## A0A287GXW4 – Uncharacterized protein, Hordeum vulgare

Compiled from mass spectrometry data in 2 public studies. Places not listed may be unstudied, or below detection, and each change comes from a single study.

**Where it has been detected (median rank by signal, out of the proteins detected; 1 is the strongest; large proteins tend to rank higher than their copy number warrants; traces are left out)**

root  no. 490 of 1900 (1 study)
root tip  no. 1200 of 3900 (1 study)
shoot  no. 870 of 1800 (1 study)

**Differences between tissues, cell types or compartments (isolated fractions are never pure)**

shoot vs root, untreated [Hordeum vulgare]: 2.3-fold lower (n=3)